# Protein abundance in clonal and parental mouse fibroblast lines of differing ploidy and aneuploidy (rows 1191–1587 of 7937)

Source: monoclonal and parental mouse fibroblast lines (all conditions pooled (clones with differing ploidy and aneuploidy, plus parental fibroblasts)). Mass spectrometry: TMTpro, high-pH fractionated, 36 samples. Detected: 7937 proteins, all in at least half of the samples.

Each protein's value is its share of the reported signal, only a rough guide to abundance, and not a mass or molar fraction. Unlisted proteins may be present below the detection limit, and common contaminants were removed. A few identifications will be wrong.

1191. Col11a1 — 0.022%
1192. Clpx — 0.022%
1193. Atp6v1c1 — 0.022%
1194. Mcm4 — 0.022%
1195. Sap18b — 0.022%
1196. Fam114a1 — 0.022%
1197. Rpl36 — 0.022%
1198. Pnp — 0.021%
1199. Septin5 — 0.021%
1200. Sec24c — 0.021%
1201. Eps15l1 — 0.021%
1202. Ap1m1 — 0.021%
1203. Psma4 — 0.021%
1204. Mapk3 — 0.021%
1205. Lamp2 — 0.021%
1206. Prps1l3 — 0.021%
1207. Nup153 — 0.021%
1208. Dock1 — 0.021%
1209. Thoc2 — 0.021%
1210. Itgb3 — 0.021%
1211. Slc44a2 — 0.021%
1212. Rab5c — 0.021%
1213. Umps — 0.021%
1214. Trio — 0.021%
1215. Stoml2 — 0.021%
1216. Svil — 0.021%
1217. Dnajc10 — 0.021%
1218. Slc38a10 — 0.021%
1219. Myo6 — 0.021%
1220. Creld2 — 0.021%
1221. Slc25a11 — 0.021%
1222. Dis3 — 0.021%
1223. Hadh — 0.021%
1224. Tfg — 0.021%
1225. Apmap — 0.021%
1226. Pbrm1 — 0.021%
1227. Drg1 — 0.021%
1228. Samm50 — 0.021%
1229. Nup214 — 0.021%
1230. Cpt1a — 0.021%
1231. Cacna2d1 — 0.021%
1232. Ncbp1 — 0.021%
1233. Ddx42 — 0.021%
1234. Man2b1 — 0.021%
1235. Txnl1 — 0.021%
1236. Spag9 — 0.021%
1237. Gcc2 — 0.021%
1238. Ppm1g — 0.021%
1239. Fam98b — 0.021%
1240. Kctd12 — 0.021%
1241. Trip10 — 0.021%
1242. Hspa14 — 0.021%
1243. Atrx — 0.021%
1244. Cacybp — 0.021%
1245. Pcyt1a — 0.021%
1246. Cab39 — 0.021%
1247. Gfm1 — 0.021%
1248. Gba1 — 0.021%
1249. Psmb1 — 0.021%
1250. Tomm40 — 0.021%
1251. Hnrnpll — 0.021%
1252. Tes — 0.021%
1253. Micu1 — 0.021%
1254. Sf3a3 — 0.021%
1255. Thoc1 — 0.021%
1256. Ppp2r2a — 0.021%
1257. G3bp2 — 0.021%
1258. Hsd17b10 — 0.021%
1259. Camk2d — 0.021%
1260. Pes1 — 0.021%
1261. Metap2 — 0.021%
1262. Sgcd — 0.021%
1263. Capza2 — 0.021%
1264. Rbm25 — 0.02%
1265. Csk — 0.02%
1266. Cox7a2 — 0.02%
1267. Hmga1 — 0.02%
1268. Ndufs3 — 0.02%
1269. Xrn2 — 0.02%
1270. Rrp12 — 0.02%
1271. Dhrs7 — 0.02%
1272. Agps — 0.02%
1273. Ddx27 — 0.02%
1274. Mmut — 0.02%
1275. Gnl3 — 0.02%
1276. Ykt6 — 0.02%
1277. Rpl37 — 0.02%
1278. Cox6c — 0.02%
1279. Tbcd — 0.02%
1280. Kif2a — 0.02%
1281. Zfr — 0.02%
1282. Specc1 — 0.02%
1283. Clic4 — 0.02%
1284. Svep1 — 0.02%
1285. Erap1 — 0.02%
1286. Atp6v1b2 — 0.02%
1287. Stt3b — 0.02%
1288. Srm — 0.02%
1289. Sec11a — 0.02%
1290. Cyc1 — 0.02%
1291. Zc3h15 — 0.02%
1292. Scarb2 — 0.02%
1293. Cpd — 0.02%
1294. Psme1 — 0.02%
1295. Usp47 — 0.02%
1296. Pgrmc2 — 0.02%
1297. Tmed7 — 0.02%
1298. Tecr — 0.02%
1299. Crlf1 — 0.02%
1300. Abcc1 — 0.02%
1301. Psmd7 — 0.02%
1302. Ccdc88a — 0.02%
1303. Prkar2a — 0.02%
1304. Slc25a13 — 0.019%
1305. Hk2 — 0.019%
1306. Kpna4 — 0.019%
1307. Fstl1 — 0.019%
1308. Atp1b3 — 0.019%
1309. Ranbp1 — 0.019%
1310. Gdi1 — 0.019%
1311. Lemd2 — 0.019%
1312. Acad8 — 0.019%
1313. Mif — 0.019%
1314. Ndufv2 — 0.019%
1315. Cpne3 — 0.019%
1316. S100a10 — 0.019%
1317. Arpc3 — 0.019%
1318. Wls — 0.019%
1319. Pnpt1 — 0.019%
1320. Glipr2 — 0.019%
1321. Pura — 0.019%
1322. Prrc2a — 0.019%
1323. Dhx30 — 0.019%
1324. Snrpa1 — 0.019%
1325. Vasp — 0.019%
1326. Sec16a — 0.019%
1327. Dnajc8 — 0.019%
1328. Bub3 — 0.019%
1329. Dhrs1 — 0.019%
1330. Ndufs4 — 0.019%
1331. Stxbp1 — 0.019%
1332. Nt5dc2 — 0.019%
1333. Apex1 — 0.019%
1334. Nfs1 — 0.019%
1335. Atp5pf — 0.019%
1336. Dync1i2 — 0.019%
1337. Tsn — 0.019%
1338. Nudt21 — 0.019%
1339. Mrps22 — 0.019%
1340. Aprt — 0.019%
1341. Dbnl — 0.019%
1342. Ik — 0.019%
1343. Elob — 0.019%
1344. Xrcc6 — 0.019%
1345. Pi4ka — 0.019%
1346. Pds5a — 0.019%
1347. Nsdhl — 0.019%
1348. Cyb5r1 — 0.019%
1349. Tm9sf4 — 0.019%
1350. Sri — 0.019%
1351. Rps26 — 0.019%
1352. Diaph1 — 0.019%
1353. Rbm8a — 0.019%
1354. COX2 — 0.019%
1355. Gatd3 — 0.019%
1356. Adprh — 0.019%
1357. Ap1g1 — 0.019%
1358. Ddah2 — 0.019%
1359. Faf2 — 0.019%
1360. Stau1 — 0.019%
1361. Arfgap1 — 0.019%
1362. Tbc1d15 — 0.018%
1363. Fndc3a — 0.018%
1364. Vps26a — 0.018%
1365. Rae1 — 0.018%
1366. Rpl22 — 0.018%
1367. Srsf5 — 0.018%
1368. Capza1 — 0.018%
1369. Rnf213 — 0.018%
1370. Nup85 — 0.018%
1371. Mesd — 0.018%
1372. Rpa1 — 0.018%
1373. Cltb — 0.018%
1374. Twf1 — 0.018%
1375. Rcc1 — 0.018%
1376. Tbl2 — 0.018%
1377. Eml1 — 0.018%
1378. Aqr — 0.018%
1379. Parp3 — 0.018%
1380. Ubqln2 — 0.018%
1381. Rps20 — 0.018%
1382. Rap1gds1 — 0.018%
1383. Napg — 0.018%
1384. Sfxn1 — 0.018%
1385. Fkbp3 — 0.018%
1386. Ndufa12 — 0.018%
1387. Rab18 — 0.018%
1388. Cul2 — 0.018%
1389. Nup160 — 0.018%
1390. Lmf2 — 0.018%
1391. Rpl38 — 0.018%
1392. Rps28 — 0.018%
1393. Wasf2 — 0.018%
1394. Nes — 0.018%
1395. Piezo1 — 0.018%
1396. Fam3c — 0.018%
1397. Acsl5 — 0.018%
1398. Surf6 — 0.018%
1399. Adss2 — 0.018%
1400. Atp5me — 0.018%
1401. Gpx8 — 0.018%
1402. Rras — 0.018%
1403. Fabp5 — 0.018%
1404. Fkbp5 — 0.018%
1405. Ftsj3 — 0.018%
1406. Nxf1 — 0.018%
1407. Psmd8 — 0.018%
1408. Slc25a20 — 0.018%
1409. Slc1a5 — 0.018%
1410. Sgta — 0.018%
1411. Myadm — 0.018%
1412. Rabgap1 — 0.018%
1413. Map7d1 — 0.018%
1414. Lgals3bp — 0.018%
1415. Ccdc102a — 0.018%
1416. Sart1 — 0.018%
1417. Srsf2 — 0.018%
1418. Ywhab — 0.018%
1419. Xdh — 0.018%
1420. Hnrnpdl — 0.018%
1421. Hnrnph2 — 0.018%
1422. Actl6a — 0.018%
1423. Cyb5a — 0.018%
1424. Gulp1 — 0.018%
1425. Dtymk — 0.018%
1426. Ppp6r3 — 0.017%
1427. Pgm3 — 0.017%
1428. Ccdc6 — 0.017%
1429. Wnk1 — 0.017%
1430. Gorasp2 — 0.017%
1431. Stx12 — 0.017%
1432. Rpl37a — 0.017%
1433. Luc7l3 — 0.017%
1434. Tomm34 — 0.017%
1435. Ube2l3 — 0.017%
1436. Psmd14 — 0.017%
1437. Eci1 — 0.017%
1438. Gmds — 0.017%
1439. Pkd2 — 0.017%
1440. Triobp — 0.017%
1441. Fkbp11 — 0.017%
1442. Pcm1 — 0.017%
1443. Psme3 — 0.017%
1444. Emd — 0.017%
1445. Gnb1 — 0.017%
1446. Pgam5 — 0.017%
1447. Ptgr3 — 0.017%
1448. Hexa — 0.017%
1449. Srsf4 — 0.017%
1450. Srsf10 — 0.017%
1451. Syne1 — 0.017%
1452. Vps29 — 0.017%
1453. Csnk1a1 — 0.017%
1454. Mthfd2 — 0.017%
1455. Cops3 — 0.017%
1456. Arl8b — 0.017%
1457. Drg2 — 0.017%
1458. Stom — 0.017%
1459. Arf4 — 0.017%
1460. Cops2 — 0.017%
1461. Nudcd1 — 0.017%
1462. Ppp3ca — 0.017%
1463. Ndufb10 — 0.017%
1464. Usp15 — 0.017%
1465. Ddah1 — 0.017%
1466. Nub1 — 0.017%
1467. Bicd2 — 0.017%
1468. Ybx3 — 0.017%
1469. Alyref — 0.017%
1470. Spart — 0.017%
1471. Smu1 — 0.017%
1472. Man2b2 — 0.017%
1473. Pgm2 — 0.017%
1474. Psma2 — 0.017%
1475. Rpl22l1 — 0.017%
1476. Arl6ip5 — 0.017%
1477. Sh3glb1 — 0.017%
1478. Stxbp3 — 0.017%
1479. Ssr4 — 0.017%
1480. Vdac3 — 0.017%
1481. Aldh6a1 — 0.017%
1482. Sec62 — 0.017%
1483. Lyn — 0.017%
1484. Esd — 0.017%
1485. Eif4h — 0.017%
1486. Mki67 — 0.017%
1487. Xab2 — 0.017%
1488. Lss — 0.017%
1489. Ylpm1 — 0.017%
1490. Arhgef40 — 0.017%
1491. Akap9 — 0.017%
1492. Rala — 0.017%
1493. Zw10 — 0.017%
1494. Pxdn — 0.017%
1495. Dab2 — 0.017%
1496. Acat2 — 0.017%
1497. Erlec1 — 0.017%
1498. Fmnl3 — 0.017%
1499. Mical1 — 0.017%
1500. Tbc1d8b — 0.017%
1501. Bag2 — 0.016%
1502. Surf4 — 0.016%
1503. Skic3 — 0.016%
1504. Cpsf6 — 0.016%
1505. Ctnnbl1 — 0.016%
1506. Pgls — 0.016%
1507. Fat4 — 0.016%
1508. Prpf3 — 0.016%
1509. Hprt1 — 0.016%
1510. Tp53bp1 — 0.016%
1511. Pdhx — 0.016%
1512. Naa25 — 0.016%
1513. Sh3bgrl — 0.016%
1514. Gna13 — 0.016%
1515. Pum3 — 0.016%
1516. Chmp4b — 0.016%
1517. Ephb2 — 0.016%
1518. Plcd1 — 0.016%
1519. Mycbp2 — 0.016%
1520. Mrpl12 — 0.016%
1521. Ggcx — 0.016%
1522. Exoc4 — 0.016%
1523. Rad21 — 0.016%
1524. Mrps5 — 0.016%
1525. Cmpk1 — 0.016%
1526. Galnt1 — 0.016%
1527. Gys1 — 0.016%
1528. Crnkl1 — 0.016%
1529. Add1 — 0.016%
1530. Cdk5rap3 — 0.016%
1531. Larp4 — 0.016%
1532. Ndufa10 — 0.016%
1533. Pccb — 0.016%
1534. Papss1 — 0.016%
1535. Zfp326 — 0.016%
1536. Ppp1r9b — 0.016%
1537. Eps15 — 0.016%
1538. Skp1 — 0.016%
1539. Csnk2b — 0.016%
1540. Galk1 — 0.016%
1541. Hars2 — 0.016%
1542. Crip2 — 0.016%
1543. Akt1 — 0.016%
1544. Pspc1 — 0.016%
1545. Rps27 — 0.016%
1546. Prkaa1 — 0.016%
1547. H1-1 — 0.016%
1548. Impa1 — 0.016%
1549. Fhl3 — 0.016%
1550. Cpsf1 — 0.016%
1551. Prkaca — 0.016%
1552. Ythdf3 — 0.016%
1553. Abhd16a — 0.016%
1554. Psmb4 — 0.016%
1555. Preb — 0.016%
1556. Hm13 — 0.016%
1557. Rrs1 — 0.016%
1558. Kpna6 — 0.016%
1559. Serpinb2 — 0.016%
1560. Ctsl — 0.016%
1561. Gapvd1 — 0.016%
1562. Naa50 — 0.016%
1563. Hmox1 — 0.016%
1564. Sdf4 — 0.016%
1565. Sec61b — 0.016%
1566. Agk — 0.016%
1567. Ube3a — 0.016%
1568. Gss — 0.016%
1569. Rab34 — 0.016%
1570. Efr3a — 0.016%
1571. Hint1 — 0.016%
1572. Erh — 0.016%
1573. Kpna2 — 0.016%
1574. Ephb3 — 0.016%
1575. Mad1l1 — 0.016%
1576. Pabpn1 — 0.016%
1577. Uchl5 — 0.016%
1578. Stk3 — 0.016%
1579. Sec24a — 0.016%
1580. Sec23b — 0.016%
1581. Cbx5 — 0.015%
1582. Grb2 — 0.015%
1583. Mme — 0.015%
1584. Ece1 — 0.015%
1585. Rab35 — 0.015%
1586. Cndp2 — 0.015%
1587. Magt1 — 0.015%